Drosophila melanogaster Cpr47Eg (Cuticular protein 47Eg)

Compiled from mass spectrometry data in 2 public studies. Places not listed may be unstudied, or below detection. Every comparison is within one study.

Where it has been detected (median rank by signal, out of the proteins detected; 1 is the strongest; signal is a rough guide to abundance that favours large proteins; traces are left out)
larva | no. 16 of 5100 (2 studies, 5 to 26)
prepupa | no. 27 of 6900 (1 study)

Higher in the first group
Lsp2 RNAi vs lacZ RNAi control, in adult female Drosophila melanogaster at day 4: 1.5× (n=6)